Title: Clip3, CAP-Gly domain-containing linker protein 3, Mus musculus

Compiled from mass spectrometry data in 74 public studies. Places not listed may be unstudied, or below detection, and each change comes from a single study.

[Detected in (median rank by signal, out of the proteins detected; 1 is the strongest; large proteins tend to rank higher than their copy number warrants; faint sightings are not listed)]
- cortical neurons [rank 2300 of 6000 (5 studies, 1900 to 3600)]
- cortex [rank 2500 of 6700 (1 study)]
- hippocampal neurons [rank 2600 of 7300 (2 studies, 2500 to 2800)]
- cortical neurons (Mus musculus with West Nile virus) [rank 2200 of 4800 (1 study)]
- thalamus [rank 3100 of 8800 (1 study)]
- primary neurons [rank 3500 of 9200 (1 study)]
- dentate gyrus [rank 2500 of 4700 (1 study)]
- frontal cortex [rank 2700 of 5400 (2 studies, 2300 to 3000)]
- cultured hippocampal neurons [rank 2500 of 4400 (1 study)]
- brain [rank 3200 of 6600 (21 studies, middle half 2800 to 3700)]
- cerebellum [rank 3200 of 6600 (5 studies, 2600 to 4100)]
- prefrontal cortex [rank 3200 of 6300 (2 studies, 3100 to 3300)]
- striatum [rank 3200 of 6100 (6 studies, 2500 to 3700)]
- hippocampus [rank 3300 of 6200 (16 studies, middle half 3100 to 3500)]
- cerebral cortex [rank 3400 of 6800 (6 studies, 1700 to 4100)]
- hypothalamus [rank 3700 of 6700 (4 studies, 3600 to 4100)]
- embryonic cerebral cortex [rank 3700 of 6200 (2 studies, 3600 to 3900)]
- dorsal root ganglion [rank 4500 of 8800 (2 studies, 4000 to 5000)]
- liver [rank 5300 of 11000 (1 study)]
- retina [rank 4900 of 7300 (1 study)]
- MIN6 cells [rank 5700 of 8300 (1 study)]
- kidney [rank 6700 of 11000 (1 study)]

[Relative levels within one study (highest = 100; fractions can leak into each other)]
- brain 100, liver 59, kidney 30
- sciatic nerve 100, dorsal root ganglion 28, dorsal spinal cord 21

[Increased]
- type 2 diabetes (DMSO vehicle) vs healthy control, in hippocampus of adult mice: 2.2× (n=4)

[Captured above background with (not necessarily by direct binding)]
- BIN1 isoform 1-TurboID vs cytosolic TurboID proximity labeling, in streptavidin pull-downs of TurboID-biotinylated proteins from mouse N2a neuroblastoma cells stably expressing TurboID, labelled with 50 µM biotin for 30 min: 2.3× (n=3)

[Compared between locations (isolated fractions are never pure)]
- isolated brain endothelial cells vs full brain tissue, in Mus musculus: quantified only in Full brain (n=4)
- kidney vs brain, in Mus musculus: 3.3× lower (n=2)
- liver vs brain, in Mus musculus: 1.7× lower (n=2)

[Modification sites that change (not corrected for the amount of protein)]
- S401 phosphorylation (UID14576): 1 Gy X-rays vs unirradiated, 5 min after irradiation, in mouse IB10 embryonic stem cells: 1.8× lower (n=6)
- T514 phosphorylation (B9EHT4): TrkC D240A;D242A knock-in vs wild type, in cortex of 4-6 week-old mice: 1.8× higher (n=4)